Title: Arabidopsis thaliana At5g06220 Uncharacterized protein At5g06220

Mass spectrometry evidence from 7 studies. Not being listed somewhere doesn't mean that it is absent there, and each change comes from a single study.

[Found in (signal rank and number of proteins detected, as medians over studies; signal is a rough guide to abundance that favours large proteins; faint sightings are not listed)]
shoot	no. 2000 of 3700 (1 study)
whole plant	no. 2400 of 4600 (1 study)
seedling	no. 3400 of 6100 (2 studies, 2600 to 4100)

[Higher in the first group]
24 h white light vs 0 h (etiolated) [whole seedlings of Arabidopsis thaliana Col-0 grown 3 days in the dark]: 1.9-fold (n=3)
72 h white light vs 0 h (etiolated) [whole seedlings of Arabidopsis thaliana Col-0 grown 3 days in the dark]: 3.5-fold (n=3)
96 h white light vs 0 h (etiolated) [whole seedlings of Arabidopsis thaliana Col-0 grown 3 days in the dark]: 3.7-fold (n=3)

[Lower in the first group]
150 mM NaCl for 2 days vs untreated, in Col-0 [seedlings of Arabidopsis thaliana Col-0]: 2.9-fold (n=3)
carbon starvation vs control with carbon [Arabidopsis thaliana Col-0 plants]: 2.2-fold (n=4)
carbon starvation vs control with carbon, in atg5 knockout [Arabidopsis thaliana plants]: quantified only in atg5 control (n=4)
nitrogen starvation vs control with nitrogen, in atg5 knockout [Arabidopsis thaliana plants]: 4.2-fold (n=4)
nitrogen starvation vs control with nitrogen, in atg7 knockout [Arabidopsis thaliana plants]: 5-fold (n=4); this study has 2 more such comparisons